Felis catus SLC25A20 – Solute carrier family 25 member 20 [A0ABI8AT07]

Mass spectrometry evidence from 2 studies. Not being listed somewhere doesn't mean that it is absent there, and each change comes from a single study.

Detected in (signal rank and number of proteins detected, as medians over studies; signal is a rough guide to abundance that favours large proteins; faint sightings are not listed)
• renal medulla: rank 370 of 2400 (1 study)
• renal cortex: rank 470 of 2600 (1 study)
• oocytes: rank 650 of 3200 (1 study)